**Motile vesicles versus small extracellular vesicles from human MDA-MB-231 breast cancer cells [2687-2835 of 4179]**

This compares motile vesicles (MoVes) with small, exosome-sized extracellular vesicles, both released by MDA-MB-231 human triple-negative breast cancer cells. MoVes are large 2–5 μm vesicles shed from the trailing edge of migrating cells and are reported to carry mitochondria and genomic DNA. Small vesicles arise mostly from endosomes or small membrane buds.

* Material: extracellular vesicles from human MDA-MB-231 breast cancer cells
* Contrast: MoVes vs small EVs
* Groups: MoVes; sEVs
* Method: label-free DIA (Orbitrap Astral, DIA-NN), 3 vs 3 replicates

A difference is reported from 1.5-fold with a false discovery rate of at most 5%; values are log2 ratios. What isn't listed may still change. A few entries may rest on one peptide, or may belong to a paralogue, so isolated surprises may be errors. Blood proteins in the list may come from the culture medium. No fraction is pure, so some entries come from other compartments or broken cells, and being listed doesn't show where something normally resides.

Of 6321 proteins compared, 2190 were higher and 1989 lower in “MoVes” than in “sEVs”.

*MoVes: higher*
{"Gene": "DNASE2", "Accession": "O00115", "Description": "Deoxyribonuclease-2-alpha", "Log2 fold change": "+1.7", "q": 0.0007}
{"Gene": "REEP3", "Accession": "Q6NUK4", "Description": "Receptor expression-enhancing protein 3", "Log2 fold change": "+1.7", "q": "9e-06"}
{"Gene": "RPLP2", "Accession": "P05387", "Description": "Large ribosomal subunit protein P2", "Log2 fold change": "+1.7", "q": "1e-06"}
{"Gene": "TIMP1", "Accession": "P01033", "Description": "Metalloproteinase inhibitor 1", "Log2 fold change": "+1.7", "q": "3e-07"}
{"Gene": "MGAT1", "Accession": "P26572", "Description": "Alpha-1,3-mannosyl-glycoprotein 2-beta-N-acetylglucosaminyltransferase", "Log2 fold change": "+1.7", "q": "2e-07"}
{"Gene": "GALNT11", "Accession": "Q8NCW6", "Description": "Polypeptide N-acetylgalactosaminyltransferase 11", "Log2 fold change": "+1.7", "q": "7e-05"}
{"Gene": "NCOA4", "Accession": "Q13772", "Description": "Nuclear receptor coactivator 4", "Log2 fold change": "+1.7", "q": "5e-05"}
{"Gene": "TMEM161A", "Accession": "Q9NX61", "Description": "Transmembrane protein 161A", "Log2 fold change": "+1.7", "q": "3e-07"}
{"Gene": "PTDSS2", "Accession": "Q9BVG9", "Description": "Phosphatidylserine synthase 2", "Log2 fold change": "+1.7", "q": "7e-07"}
{"Gene": "RPS7", "Accession": "P62081", "Description": "Small ribosomal subunit protein eS7", "Log2 fold change": "+1.7", "q": 0.0006}
{"Gene": "CHPF2", "Accession": "Q9P2E5", "Description": "Chondroitin sulfate glucuronyltransferase", "Log2 fold change": "+1.7", "q": "5e-06"}
{"Gene": "KIFC2", "Accession": "Q96AC6", "Description": "Kinesin-like protein KIFC2", "Log2 fold change": "+1.7", "q": 0.001}
{"Gene": "LAP3", "Accession": "P28838", "Description": "Cytosol aminopeptidase", "Log2 fold change": "+1.7", "q": "7e-08"}
{"Gene": "ACAD10", "Accession": "Q6JQN1", "Description": "Acyl-CoA dehydrogenase family member 10", "Log2 fold change": "+1.7", "q": 0.001}
{"Gene": "ITGB2", "Accession": "P05107", "Description": "Integrin beta-2", "Log2 fold change": "+1.7", "q": "3e-05"}
{"Gene": "IL27RA", "Accession": "Q6UWB1", "Description": "Interleukin-27 receptor subunit alpha", "Log2 fold change": "+1.7", "q": 0.0002}
{"Gene": "IAH1", "Accession": "Q2TAA2", "Description": "Isoamyl acetate-hydrolyzing esterase 1 homolog", "Log2 fold change": "+1.7", "q": "9e-05"}
{"Gene": "MYO1B", "Accession": "O43795", "Description": "Unconventional myosin-Ib", "Log2 fold change": "+1.7", "q": "9e-08"}
{"Gene": "SLC35A1", "Accession": "P78382", "Description": "CMP-sialic acid transporter", "Log2 fold change": "+1.7", "q": "9e-06"}
{"Gene": "CRTAP", "Accession": "O75718", "Description": "Cartilage-associated protein", "Log2 fold change": "+1.7", "q": "7e-07"}
{"Gene": "BAX", "Accession": "Q07812", "Description": "Apoptosis regulator BAX", "Log2 fold change": "+1.7", "q": "8e-07"}
{"Gene": "FAHD2A", "Accession": "Q96GK7", "Description": "Oxaloacetate tautomerase FAHD2A, mitochondrial", "Log2 fold change": "+1.7", "q": "9e-07"}
{"Gene": "TLR3", "Accession": "O15455", "Description": "Toll-like receptor 3", "Log2 fold change": "+1.7", "q": "3e-05"}
{"Gene": "APEH", "Accession": "P13798", "Description": "Acylamino-acid-releasing enzyme", "Log2 fold change": "+1.7", "q": "8e-07"}
{"Gene": "ALDOA", "Accession": "P04075", "Description": "Fructose-bisphosphate aldolase A", "Log2 fold change": "+1.7", "q": "2e-07"}
{"Gene": "RUSF1", "Accession": "Q96GQ5", "Description": "RUS family member 1", "Log2 fold change": "+1.7", "q": "7e-05"}
{"Gene": "ST7", "Accession": "Q9NRC1", "Description": "Suppressor of tumorigenicity 7 protein", "Log2 fold change": "+1.7", "q": "2e-06"}
{"Gene": "RWDD1", "Accession": "Q9H446", "Description": "RWD domain-containing protein 1", "Log2 fold change": "+1.7", "q": "9e-05"}
{"Gene": "CD47", "Accession": "Q08722", "Description": "Leukocyte surface antigen CD47", "Log2 fold change": "+1.7", "q": "1e-06"}
{"Gene": "DTD1", "Accession": "Q8TEA8", "Description": "D-aminoacyl-tRNA deacylase 1", "Log2 fold change": "+1.7", "q": "2e-06"}
{"Gene": "FLNB", "Accession": "O75369", "Description": "Filamin-B", "Log2 fold change": "+1.7", "q": "1e-07"}
{"Gene": "TXN", "Accession": "P10599", "Description": "Thioredoxin", "Log2 fold change": "+1.7", "q": "5e-07"}
{"Gene": "MARCHF6", "Accession": "O60337", "Description": "E3 ubiquitin-protein ligase MARCHF6", "Log2 fold change": "+1.6", "q": "2e-05"}
{"Gene": "NIPA2", "Accession": "Q8N8Q9", "Description": "Magnesium transporter NIPA2", "Log2 fold change": "+1.6", "q": 0.002}
{"Gene": "SOD1", "Accession": "P00441", "Description": "Superoxide dismutase [Cu-Zn]", "Log2 fold change": "+1.6", "q": "5e-06"}
{"Gene": "TMEM39A", "Accession": "Q9NV64", "Description": "Transmembrane protein 39A", "Log2 fold change": "+1.6", "q": 0.001}
{"Gene": "MAN2A2", "Accession": "P49641", "Description": "Alpha-mannosidase 2x", "Log2 fold change": "+1.6", "q": "8e-05"}
{"Gene": "TATDN1", "Accession": "Q6P1N9", "Description": "Deoxyribonuclease TATDN1", "Log2 fold change": "+1.6", "q": "9e-05"}
{"Gene": "LPGAT1", "Accession": "Q92604", "Description": "Acyl-CoA:lysophosphatidylglycerol acyltransferase 1", "Log2 fold change": "+1.6", "q": 0.0002}
{"Gene": "BSG", "Accession": "P35613", "Description": "Basigin", "Log2 fold change": "+1.6", "q": "5e-07"}
{"Gene": "PRDX1", "Accession": "Q06830", "Description": "Peroxiredoxin-1", "Log2 fold change": "+1.6", "q": "5e-07"}
{"Gene": "TM9SF2", "Accession": "Q99805", "Description": "Transmembrane 9 superfamily member 2", "Log2 fold change": "+1.6", "q": "3e-07"}
{"Gene": "C6orf47", "Accession": "O95873", "Description": "Uncharacterized protein C6orf47", "Log2 fold change": "+1.6", "q": 0.0005}
{"Gene": "LAMB3", "Accession": "Q13751", "Description": "Laminin subunit beta-3", "Log2 fold change": "+1.6", "q": "1e-06"}
{"Gene": "ERBB2", "Accession": "P04626", "Description": "Receptor tyrosine-protein kinase erbB-2", "Log2 fold change": "+1.6", "q": "6e-06"}
{"Gene": "DPP7", "Accession": "Q9UHL4", "Description": "Dipeptidyl peptidase 2", "Log2 fold change": "+1.6", "q": "4e-05"}
{"Gene": "CALCOCO2", "Accession": "Q13137", "Description": "Calcium-binding and coiled-coil domain-containing protein 2", "Log2 fold change": "+1.6", "q": "2e-06"}
{"Gene": "TXNDC15", "Accession": "Q96J42", "Description": "Thioredoxin domain-containing protein 15", "Log2 fold change": "+1.6", "q": 0.0002}
{"Gene": "TXLNG", "Accession": "Q9NUQ3", "Description": "Gamma-taxilin", "Log2 fold change": "+1.6", "q": 0.0001}
{"Gene": "FDPS", "Accession": "P14324", "Description": "Farnesyl pyrophosphate synthase", "Log2 fold change": "+1.6", "q": "2e-07"}
{"Gene": "MRC2", "Accession": "Q9UBG0", "Description": "C-type mannose receptor 2", "Log2 fold change": "+1.6", "q": "3e-05"}
{"Gene": "B3GAT3", "Accession": "O94766", "Description": "Galactosylgalactosylxylosylprotein 3-beta-glucuronosyltransferase 3", "Log2 fold change": "+1.6", "q": "3e-06"}
{"Gene": "ARPC5", "Accession": "O15511", "Description": "Actin-related protein 2/3 complex subunit 5", "Log2 fold change": "+1.6", "q": "4e-05"}
{"Gene": "IQGAP1", "Accession": "P46940", "Description": "Ras GTPase-activating-like protein IQGAP1", "Log2 fold change": "+1.6", "q": "3e-07"}
{"Gene": "GPI", "Accession": "P06744", "Description": "Glucose-6-phosphate isomerase", "Log2 fold change": "+1.6", "q": "5e-07"}
{"Gene": "BPNT1", "Accession": "O95861", "Description": "3'(2'),5'-bisphosphate nucleotidase 1", "Log2 fold change": "+1.6", "q": "6e-06"}
{"Gene": "SIRT5", "Accession": "Q9NXA8", "Description": "NAD-dependent protein deacylase sirtuin-5, mitochondrial", "Log2 fold change": "+1.6", "q": "1e-05"}
{"Gene": "GPD1L", "Accession": "Q8N335", "Description": "Glycerol-3-phosphate dehydrogenase 1-like protein", "Log2 fold change": "+1.6", "q": "4e-05"}
{"Gene": "SELENOO", "Accession": "Q9BVL4", "Description": "Protein adenylyltransferase SelO, mitochondrial", "Log2 fold change": "+1.6", "q": 0.001}
{"Gene": "RCN3", "Accession": "Q96D15", "Description": "Reticulocalbin-3", "Log2 fold change": "+1.6", "q": "6e-05"}
{"Gene": "MAD2L1", "Accession": "Q13257", "Description": "Mitotic spindle assembly checkpoint protein MAD2A", "Log2 fold change": "+1.6", "q": "2e-07"}
{"Gene": "LYPLA1", "Accession": "O75608", "Description": "Acyl-protein thioesterase 1", "Log2 fold change": "+1.6", "q": "6e-07"}
{"Gene": "TXNRD1", "Accession": "Q16881", "Description": "Thioredoxin reductase 1, cytoplasmic", "Log2 fold change": "+1.6", "q": "6e-07"}
{"Gene": "CDCA8", "Accession": "Q53HL2", "Description": "Borealin", "Log2 fold change": "+1.6", "q": "4e-06"}
{"Gene": "TRABD", "Accession": "Q9H4I3", "Description": "TraB domain-containing protein", "Log2 fold change": "+1.6", "q": 0.0007}
{"Gene": "GNPDA1", "Accession": "P46926", "Description": "Glucosamine-6-phosphate deaminase 1", "Log2 fold change": "+1.6", "q": "2e-06"}
{"Gene": "LNPEP", "Accession": "Q9UIQ6", "Description": "Leucyl-cystinyl aminopeptidase", "Log2 fold change": "+1.6", "q": "9e-08"}
{"Gene": "PVR", "Accession": "P15151", "Description": "Poliovirus receptor", "Log2 fold change": "+1.6", "q": "1e-07"}
{"Gene": "HEXA", "Accession": "P06865", "Description": "Beta-hexosaminidase subunit alpha", "Log2 fold change": "+1.6", "q": "2e-06"}
{"Gene": "DPP3", "Accession": "Q9NY33", "Description": "Dipeptidyl peptidase 3", "Log2 fold change": "+1.6", "q": "5e-07"}
{"Gene": "S100A10", "Accession": "P60903", "Description": "Protein S100-A10", "Log2 fold change": "+1.6", "q": "9e-06"}
{"Gene": "MYH9", "Accession": "P35579", "Description": "Myosin-9", "Log2 fold change": "+1.6", "q": "2e-07"}
{"Gene": "PPP3CC", "Accession": "P48454", "Description": "Serine/threonine-protein phosphatase 2B catalytic subunit gamma isoform", "Log2 fold change": "+1.6", "q": "4e-05"}
{"Gene": "ME1", "Accession": "P48163", "Description": "NADP-dependent malic enzyme", "Log2 fold change": "+1.6", "q": "3e-05"}
{"Gene": "SHCBP1", "Accession": "Q8NEM2", "Description": "SHC SH2 domain-binding protein 1", "Log2 fold change": "+1.6", "q": "3e-06"}

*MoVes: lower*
{"Gene": "JCHAIN", "Accession": "P01591", "Description": "Immunoglobulin J chain", "Log2 fold change": -1.1, "q": 0.003}
{"Gene": "GPCPD1", "Accession": "Q9NPB8", "Description": "Glycerophosphocholine phosphodiesterase GPCPD1", "Log2 fold change": -1.1, "q": 0.02}
{"Gene": "CORO1A", "Accession": "P31146", "Description": "Coronin-1A", "Log2 fold change": -1.1, "q": "2e-05"}
{"Gene": "CSNK1G1", "Accession": "Q9HCP0", "Description": "Casein kinase I isoform gamma-1", "Log2 fold change": -1.1, "q": "2e-05"}
{"Gene": "NEURL4", "Accession": "Q96JN8", "Description": "Neuralized-like protein 4", "Log2 fold change": -1.1, "q": 0.003}
{"Gene": "CWC22", "Accession": "Q9HCG8", "Description": "Pre-mRNA-splicing factor CWC22 homolog", "Log2 fold change": -1.1, "q": 0.004}
{"Gene": "SIRT1", "Accession": "Q96EB6", "Description": "NAD-dependent protein deacetylase sirtuin-1", "Log2 fold change": -1.1, "q": 0.0002}
{"Gene": "KLHDC2", "Accession": "Q9Y2U9", "Description": "Kelch domain-containing protein 2", "Log2 fold change": -1.1, "q": 0.04}
{"Gene": "EIF3F", "Accession": "O00303", "Description": "Eukaryotic translation initiation factor 3 subunit F", "Log2 fold change": -1.1, "q": "5e-07"}
{"Gene": "SLC2A6", "Accession": "Q9UGQ3", "Description": "Solute carrier family 2, facilitated glucose transporter member 6", "Log2 fold change": -1.1, "q": "4e-05"}
{"Gene": "EEF1A2", "Accession": "Q05639", "Description": "Elongation factor 1-alpha 2", "Log2 fold change": -1.1, "q": 0.003}
{"Gene": "RPRD1A", "Accession": "Q96P16", "Description": "Regulation of nuclear pre-mRNA domain-containing protein 1A", "Log2 fold change": -1.1, "q": 0.006}
{"Gene": "PIP4P1", "Accession": "Q86T03", "Description": "Type 1 phosphatidylinositol 4,5-bisphosphate 4-phosphatase", "Log2 fold change": -1.1, "q": "2e-06"}
{"Gene": "COG3", "Accession": "Q96JB2", "Description": "Conserved oligomeric Golgi complex subunit 3", "Log2 fold change": -1.1, "q": 0.0002}
{"Gene": "VCPIP1", "Accession": "Q96JH7", "Description": "Deubiquitinating protein VCPIP1", "Log2 fold change": -1.1, "q": 0.001}
{"Gene": "YPEL5", "Accession": "P62699", "Description": "Protein yippee-like 5", "Log2 fold change": -1.1, "q": 0.002}
{"Gene": "MBNL2", "Accession": "Q5VZF2", "Description": "Muscleblind-like protein 2", "Log2 fold change": -1.1, "q": 0.002}
{"Gene": "ANKZF1", "Accession": "Q9H8Y5", "Description": "tRNA endonuclease ANKZF1", "Log2 fold change": -1.1, "q": 0.0004}
{"Gene": "ATIC", "Accession": "P31939", "Description": "Bifunctional purine biosynthesis protein ATIC", "Log2 fold change": -1.1, "q": "2e-06"}
{"Gene": "EIF4A1", "Accession": "P60842", "Description": "Eukaryotic initiation factor 4A-I", "Log2 fold change": -1.1, "q": "1e-06"}
{"Gene": "EIF4H", "Accession": "Q15056", "Description": "Eukaryotic translation initiation factor 4H", "Log2 fold change": -1.1, "q": 0.0002}
{"Gene": "RHOB", "Accession": "P62745", "Description": "Rho-related GTP-binding protein RhoB", "Log2 fold change": -1.1, "q": "7e-06"}
{"Gene": "EIF5B", "Accession": "O60841", "Description": "Eukaryotic translation initiation factor 5B", "Log2 fold change": -1.1, "q": "6e-07"}
{"Gene": "PHC3", "Accession": "Q8NDX5", "Description": "Polyhomeotic-like protein 3", "Log2 fold change": -1.1, "q": 0.02}
{"Gene": "UBTD1", "Accession": "Q9HAC8", "Description": "Ubiquitin domain-containing protein 1", "Log2 fold change": -1.1, "q": 0.0002}
{"Gene": "PRIM1", "Accession": "P49642", "Description": "DNA primase small subunit", "Log2 fold change": -1.1, "q": 0.007}
{"Gene": "LAMB2", "Accession": "P55268", "Description": "Laminin subunit beta-2", "Log2 fold change": -1.1, "q": "1e-05"}
{"Gene": "SNX27", "Accession": "Q96L92", "Description": "Sorting nexin-27", "Log2 fold change": -1.1, "q": "2e-05"}
{"Gene": "CD2AP", "Accession": "Q9Y5K6", "Description": "CD2-associated protein", "Log2 fold change": -1.1, "q": "7e-06"}
{"Gene": "IL10RB", "Accession": "Q08334", "Description": "Interleukin-10 receptor subunit beta", "Log2 fold change": -1.1, "q": "2e-05"}
{"Gene": "DPP9", "Accession": "Q86TI2", "Description": "Dipeptidyl peptidase 9", "Log2 fold change": -1.1, "q": "3e-06"}
{"Gene": "UNC119", "Accession": "Q13432", "Description": "Protein unc-119 homolog A", "Log2 fold change": -1.1, "q": 0.05}
{"Gene": "AURKA", "Accession": "O14965", "Description": "Aurora kinase A", "Log2 fold change": -1.1, "q": "2e-05"}
{"Gene": "CCT5", "Accession": "P48643", "Description": "T-complex protein 1 subunit epsilon", "Log2 fold change": -1.1, "q": "8e-07"}
{"Gene": "TNFSF9", "Accession": "P41273", "Description": "Tumor necrosis factor ligand superfamily member 9", "Log2 fold change": -1.1, "q": 0.02}
{"Gene": "ACTR1B", "Accession": "P42025", "Description": "Beta-centractin", "Log2 fold change": -1.1, "q": "8e-05"}
{"Gene": "WBP2", "Accession": "Q969T9", "Description": "WW domain-binding protein 2", "Log2 fold change": -1.1, "q": "4e-05"}
{"Gene": "ANK1", "Accession": "P16157", "Description": "Ankyrin-1", "Log2 fold change": -1.1, "q": 0.003}
{"Gene": "AIRIM", "Accession": "Q9NX04", "Description": "AFG2-interacting ribosome maturation factor", "Log2 fold change": -1.1, "q": 0.03}
{"Gene": "GRB10", "Accession": "Q13322", "Description": "Growth factor receptor-bound protein 10", "Log2 fold change": -1.1, "q": 0.01}
{"Gene": "VPS37A", "Accession": "Q8NEZ2", "Description": "Vacuolar protein sorting-associated protein 37A", "Log2 fold change": -1.1, "q": 0.0002}
{"Gene": "GSK3B", "Accession": "P49841", "Description": "Glycogen synthase kinase-3 beta", "Log2 fold change": -1.1, "q": "9e-05"}
{"Gene": "USO1", "Accession": "O60763", "Description": "General vesicular transport factor p115", "Log2 fold change": -1.1, "q": "4e-06"}
{"Gene": "NOC2L", "Accession": "Q9Y3T9", "Description": "Nucleolar complex protein 2 homolog", "Log2 fold change": -1.1, "q": 0.0006}
{"Gene": "RECK", "Accession": "O95980", "Description": "Reversion-inducing cysteine-rich protein with Kazal motifs", "Log2 fold change": -1.1, "q": 0.0008}
{"Gene": "STRN", "Accession": "O43815", "Description": "Striatin", "Log2 fold change": -1.1, "q": 0.0001}
{"Gene": "IFRD1", "Accession": "O00458", "Description": "Interferon-related developmental regulator 1", "Log2 fold change": -1.1, "q": 0.02}
{"Gene": "EHD2", "Accession": "Q9NZN4", "Description": "EH domain-containing protein 2", "Log2 fold change": -1.1, "q": "8e-07"}
{"Gene": "NGLY1", "Accession": "Q96IV0", "Description": "Peptide-N(4)-(N-acetyl-beta-glucosaminyl)asparagine amidase", "Log2 fold change": -1.1, "q": 0.0002}
{"Gene": "PPP2R2A", "Accession": "P63151", "Description": "Serine/threonine-protein phosphatase 2A 55 kDa regulatory subunit B alpha isoform", "Log2 fold change": -1.1, "q": "1e-06"}
{"Gene": "CORO7", "Accession": "P57737", "Description": "Coronin-7", "Log2 fold change": -1.1, "q": "6e-06"}
{"Gene": "EIF3L", "Accession": "Q9Y262", "Description": "Eukaryotic translation initiation factor 3 subunit L", "Log2 fold change": -1.1, "q": "1e-06"}
{"Gene": "FLOT2", "Accession": "Q14254", "Description": "Flotillin-2", "Log2 fold change": -1.1, "q": "1e-06"}
{"Gene": "DCAF16", "Accession": "Q9NXF7", "Description": "DDB1- and CUL4-associated factor 16", "Log2 fold change": -1.1, "q": 0.002}
{"Gene": "SNRPE", "Accession": "P62304", "Description": "Small nuclear ribonucleoprotein E", "Log2 fold change": -1.1, "q": "2e-05"}
{"Gene": "TMEM230", "Accession": "Q96A57", "Description": "Transmembrane protein 230", "Log2 fold change": -1.1, "q": 0.001}
{"Gene": "RPL15", "Accession": "P61313", "Description": "Large ribosomal subunit protein eL15", "Log2 fold change": -1.1, "q": "3e-06"}
{"Gene": "EIF3E", "Accession": "P60228", "Description": "Eukaryotic translation initiation factor 3 subunit E", "Log2 fold change": -1.1, "q": "6e-07"}
{"Gene": "STK11", "Accession": "Q15831", "Description": "Serine/threonine-protein kinase STK11", "Log2 fold change": -1.1, "q": 0.0002}
{"Gene": "VPS26B", "Accession": "Q4G0F5", "Description": "Vacuolar protein sorting-associated protein 26B", "Log2 fold change": -1.1, "q": 0.0006}
{"Gene": "DHX29", "Accession": "Q7Z478", "Description": "ATP-dependent RNA helicase DHX29", "Log2 fold change": -1.1, "q": "2e-05"}
{"Gene": "RPS6KA4", "Accession": "O75676", "Description": "Ribosomal protein S6 kinase alpha-4", "Log2 fold change": -1.1, "q": 0.0001}
{"Gene": "USP4", "Accession": "Q13107", "Description": "Ubiquitin carboxyl-terminal hydrolase 4", "Log2 fold change": -1.1, "q": 0.005}
{"Gene": "AHCYL1", "Accession": "O43865", "Description": "S-adenosylhomocysteine hydrolase-like protein 1", "Log2 fold change": -1.1, "q": "1e-06"}
{"Gene": "IL17RA", "Accession": "Q96F46", "Description": "Interleukin-17 receptor A", "Log2 fold change": -1.1, "q": 0.0002}
{"Gene": "COL6A1", "Accession": "P12109", "Description": "Collagen alpha-1(VI) chain", "Log2 fold change": -1.1, "q": "4e-05"}
{"Gene": "STX4", "Accession": "Q12846", "Description": "Syntaxin-4", "Log2 fold change": -1.1, "q": "1e-05"}
{"Gene": "UAP1", "Accession": "Q16222", "Description": "UDP-N-acetylhexosamine pyrophosphorylase", "Log2 fold change": -1.1, "q": "3e-06"}
{"Gene": "PLEKHF2", "Accession": "Q9H8W4", "Description": "Pleckstrin homology domain-containing family F member 2", "Log2 fold change": -1.1, "q": 0.0001}
{"Gene": "SETD3", "Accession": "Q86TU7", "Description": "Actin-histidine N-methyltransferase", "Log2 fold change": -1.1, "q": "5e-05"}
{"Gene": "ANKRD28", "Accession": "O15084", "Description": "Serine/threonine-protein phosphatase 6 regulatory ankyrin repeat subunit A", "Log2 fold change": -1.1, "q": 0.0004}
{"Gene": "WASL", "Accession": "O00401", "Description": "Actin nucleation-promoting factor WASL", "Log2 fold change": -1.1, "q": 0.0002}
{"Gene": "PRRC1", "Accession": "Q96M27", "Description": "Protein PRRC1", "Log2 fold change": -1.1, "q": 0.003}
{"Gene": "SRI", "Accession": "P30626", "Description": "Sorcin", "Log2 fold change": -1.1, "q": "5e-06"}